## Homo sapiens H2AC6, Histone H2A type 1-C

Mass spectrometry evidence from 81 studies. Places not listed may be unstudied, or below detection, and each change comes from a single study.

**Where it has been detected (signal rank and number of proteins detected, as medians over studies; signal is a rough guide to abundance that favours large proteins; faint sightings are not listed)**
- C3A cells — #2 of 3400 (1 study)
- SK-HEP-1 cells — #5 of 3600 (1 study)
- adrenal gland — #7 of 3600 (1 study)
- bone marrow plasma cells — #10 of 3900 (1 study)
- thyroid — #8 of 2200 (1 study)
- endometrium — #11 of 4000 (1 study)
- placenta — #10 of 2500 (1 study)
- T-ALL cells — #13 of 2100 (1 study)
- ovary — #15 of 2300 (1 study)
- tonsil — #15 of 2200 (1 study)
- anus — #19 of 2600 (1 study)
- thyroid gland — #16 of 1400 (1 study)
- appendix — #21 of 2000 (1 study)
- occipital cortex — #29 of 3800 (1 study)
- diffuse intrinsic pontine glioma cells — #24 of 2600 (1 study)
- parietal cortex — #42 of 3700 (1 study)
- medulla oblongata — #40 of 2900 (1 study)
- ascending colon — #36 of 2300 (1 study)
- seminal vesicle — #35 of 1800 (1 study)
- temporal lobe — #55 of 3800 (1 study)
- CD34+ hematopoietic stem/progenitor cells — #87 of 7000 (1 study)
- peripheral blood leukemia cells — #110 of 5500 (1 study)
- peripheral blood AML blasts — #110 of 5500 (1 study)
- gingival crevicular fluid — #46 of 880 (1 study)
- proximal tubular epithelial cells — #130 of 6400 (1 study)
- rectal cancer — #150 of 4000 (1 study)
- skin tumor — #200 of 6500 (1 study)
- AMO-1 cells — #160 of 2600 (1 study)
- dental plaque (microbial community with Homo sapiens) — #180 of 2500 (1 study)
- CD8+ CAR-T cells — #310 of 6400 (1 study)
- CD4+CCR6+ T cells — #280 of 5000 (1 study)
- astrocytes (Homo sapiens with Human immunodeficiency virus 1 with Severe acute respiratory syndrome coronavirus 2) — #290 of 5600 (1 study)
- RPE1 cells — #190 of 2100 (2 studies, 110 to 270)
- SW620 cells — #300 of 4700 (2 studies, 220 to 370)
- MCF7-TR cells — #160 of 1300 (1 study)
- skin organoid epidermis — #410 of 7100 (1 study)
- VL-17A cells — #400 of 6100 (1 study)
- bone marrow mesenchymal stem cells — #360 of 4000 (1 study)
- H9 embryonic stem cells — #380 of 4600 (1 study)
- astrocytes (Homo sapiens with Severe acute respiratory syndrome coronavirus 2) — #440 of 5600 (1 study)
- JeKo-1 cells — #440 of 5500 (1 study)
- MD55A3 cells — #530 of 7700 (1 study)
- small airway — #390 of 2600 (1 study)
- astrocytes — #820 of 5600 (1 study)
- epithelium overlying fibroblastic foci — #570 of 2500 (1 study)
- Hs 578T cells — #880 of 5500 (1 study)
- alveoli — #450 of 1400 (1 study)
- BxPC-3 cells — #700 of 3300 (3 studies, 110 to 710)
- sonicate fluid — #660 of 2700 (1 study)
- red blood cells — #310 of 550 (1 study)
- Calu-3 cells — #1200 of 7400 (1 study)
- intermediate monocytes — #930 of 4100 (1 study)
- neural retina — #440 of 810 (1 study)
- middle temporal gyrus — #1100 of 3200 (1 study)
- colon — #1200 of 3400 (2 studies, 27 to 2400)
- sensorimotor cortex — #1200 of 3200 (1 study)
- Caco-2 cells (Homo sapiens with Severe acute respiratory syndrome coronavirus 2) — #1700 of 6100 (2 studies, 1600 to 1800)
- Huh7 cells (Homo sapiens with Severe acute respiratory syndrome coronavirus 2) — #1900 of 7600 (1 study)
- thymus — #1300 of 3100 (1 study)
- U1 cells (Homo sapiens with Human immunodeficiency virus 1) — #1900 of 6400 (1 study)
- distal colon — #960 of 1600 (1 study)
- air-liquid interface bronchial epithelial cultures (Homo sapiens with Rhinovirus C) — #1100 of 1900 (1 study)
- olfactory neuroepithelial cells — #1400 of 2900 (1 study)
- terminal ileum — #1000 of 1500 (1 study)
- proximal colon — #1100 of 1600 (1 study)
- pancreatic stroma — #1200 of 2000 (1 study)
- exocrine pancreas parenchyma — #1400 of 2500 (1 study)
- 293T cells — #2500 of 7600 (1 study)
- 293T cells (Homo sapiens with Severe acute respiratory syndrome coronavirus 2) — #2600 of 7600 (1 study)
- pancreatic cancer cells — #3400 of 6300 (1 study)
- THP-1 macrophages — #2900 of 4800 (2 studies, 1100 to 4800)
- MOLT-4 cells — #3100 of 5000 (1 study)
- cancer-associated fibroblasts — #3700 of 6400 (1 study)
- THP-1 macrophages (Homo sapiens with Vaccinia virus) — #4600 of 7200 (1 study)
- cancer cell lines — #4500 of 6600 (1 study)
- MEL202 R625G-DEG cells — #5200 of 7900 (1 study)

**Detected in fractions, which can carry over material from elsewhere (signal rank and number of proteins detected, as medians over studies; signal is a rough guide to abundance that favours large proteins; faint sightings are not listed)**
- HCT116 cells, nucleoli — #1 of 970 (1 study)
- MDA-MB-231 cells, nucleus — #8 of 4600 (1 study)
- cerebral cortex, microvessels — #16 of 6100 (1 study)
- HEK293F cells, nucleus — #39 of 5100 (1 study)
- SU-DHL-5 cells, chromatin — #32 of 3400 (1 study)
- liver, RIPA-soluble fraction — #32 of 2200 (1 study)
- liver, RIPA-insoluble fraction — #47 of 1600 (1 study)
- Jurkat cells, extracellular vesicles — #50 of 1600 (1 study)
- apoptotic bodies, extracellular vesicles — #140 of 2200 (1 study)
- pancreatic ductal adenocarcinoma cells, secretome — #260 of 3100 (1 study)
- angular gyrus, Sarkosyl-soluble fraction — #410 of 4000 (1 study)
- HEK293 cells, nucleoplasm — #520 of 3400 (1 study)
- HEK293T cells, extracellular vesicles — #500 of 2100 (2 studies)
- PLB-985 cells, extracellular vesicles (Homo sapiens with Aspergillus fumigatus) — #430 of 1500 (1 study)
- HCT116 cells, nucleus — #730 of 2700 (1 study)
- naive pluripotent stem cells, chromatin — #1700 of 5600 (1 study)

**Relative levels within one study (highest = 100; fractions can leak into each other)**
- fractions of DiFi cells: heavy extracellular vesicles 100, non-vesicular fraction 4
- fractions of MDA-MB-231 cells: small extracellular vesicles 100, large extracellular vesicles 42, blebbisomes 12

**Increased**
- PRDX6 knockdown vs control siRNA [human A549 lung carcinoma cells]: 2.5-fold (n=3)
- SARS-CoV-2 infection vs mock [primary human brain astrocytes cultured from healthy cortical tissue]: 1.8-fold (n=3)
- HIV-1 and SARS-CoV-2 co-infection vs mock [primary human brain astrocytes cultured from healthy cortical tissue]: 2.4-fold (n=3)
- RS-35d (20 µM, 24 h) vs DMSO vehicle [human BxPC-3 pancreatic ductal adenocarcinoma cells]: 1.7-fold (n=3)
- 3D culture vs 2D culture [human C3A hepatocellular carcinoma cells]: 1.8-fold (n=3)
- MRPS27 knockout vs wild type [human HEK293 cells]: 1.7-fold (n=4)
- day 3 vs day 0 of doxycycline-induced NGN3 differentiation [human NGN3-inducible iPSC-derived neurons (NGN3m line) differentiated in culture]: 2.3-fold (n=3)
- day 5 vs day 0 of doxycycline-induced NGN3 differentiation [human NGN3-inducible iPSC-derived neurons (NGN3m line) differentiated in culture]: 3-fold (n=3)
- day 11 of differentiation vs day 0 iPSCs [human Ff-I01 iPSCs differentiated into hepatocyte-like cells in 2D culture]: 1.7-fold (n=3)
- SW620 vs SW480 cells [human SW620 colorectal adenocarcinoma cells vs human SW480 colorectal adenocarcinoma cells]: 1.4-fold (n=3)
- MVA infection (12 h) vs mock-infected (12 h) [PMA-differentiated human THP-1 macrophages]: 1.5-fold (n=2)
- MVA infection with cytosine arabinoside (12 h) vs mock-infected (12 h) [PMA-differentiated human THP-1 macrophages]: 1.4-fold (n=2)

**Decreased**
- neoplastic parenchyma vs histologically healthy acinar parenchyma [microdissected parenchymal regions of pancreas from pancreatic ductal adenocarcinoma patients]: 2.5-fold (n=9)
- day 12 of hepatogenic differentiation vs day 0 undifferentiated [human induced pluripotent stem cells undergoing hepatogenic differentiation]: 1.6-fold (n=4)
- day 12 of HC3X differentiation vs day 0 undifferentiated [human induced pluripotent stem cells undergoing hepatogenic differentiation]: 1.9-fold (n=4)
- day 20 of HC3X differentiation vs day 0 undifferentiated [human induced pluripotent stem cells undergoing hepatogenic differentiation]: 1.8-fold (n=4)
- CTL019 CAR-T cells (3 days) vs no CAR-T cells, non-targeting control [human JeKo-1 mantle cell lymphoma cells with CRISPR activation]: 20-fold (n=3)
- co-culture with neural progenitor cells vs spheroids alone [human MCF-7 breast cancer cells FACS-sorted from 3D spheroids]: 1.5-fold (n=4)
- palbociclib (7 days) vs DMSO, in serum-containing medium [human MDA-MB-231 breast cancer cells]: 3.2-fold (n=2)
- palbociclib (7 days) vs DMSO, serum-free medium for the last 24 h [human MDA-MB-231 breast cancer cells]: 2.4-fold (n=3)
- lesional vs normally looking skin of psoriasis patients [skin biopsies of human volunteers and psoriasis patients]: 1.7-fold (n=5)

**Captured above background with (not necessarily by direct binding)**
- 1 µM EdU vs no EdU [EdU-labelled chromatin pull-downs from human cultured cells]: quantified only in 1 µM EdU (n=3)
- 50 µM EdU vs no EdU [EdU-labelled chromatin pull-downs from human cultured cells]: quantified only in 50 µM EdU (n=3)
- GFP-TRIB2 pull-down vs GFP alone [anti-GFP pull-downs from human HEK293T cells transiently expressing GFP-fusion proteins]: 4.2-fold (n=3)
- CXXC1 pull-down vs IgG control [anti-IgG, anti-CXXC1 and anti-SETD1 immunoprecipitations from human multiple myeloma cells]: 3.2-fold (n=4)

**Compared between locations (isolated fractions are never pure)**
- supermeres vs extracellular vesicle pellet, 3D culture [conditioned medium of human DiFi colorectal cancer cells]: quantified only in EV pellet 3D (n=3)
- heavy EVs vs small EVs [conditioned medium of human DiFi colorectal cancer cells grown in a 3D hollow-fiber bioreactor]: quantified only in Heavy EVs (n=4)
- fibroblastic foci vs IPF alveoli [laser-capture microdissected formalin-fixed lung tissue from humans]: quantified only in IPF alveoli (n=12)
- nuclear fraction vs cytoplasmic fraction [Homo sapiens HEK293F cells]: 280-fold higher (n=4)
- small extracellular vesicles vs cell lysate [human SW480 colorectal cancer cells]: quantified only in SW480 lysate (n=3)
- small membrane-bound remnants vs cell lysate [human SW480 colorectal cancer cells]: 3.4-fold higher (n=3)
- small membrane-bound remnants vs cell lysate [human SW620 colorectal cancer cells]: 2.2-fold lower (n=3)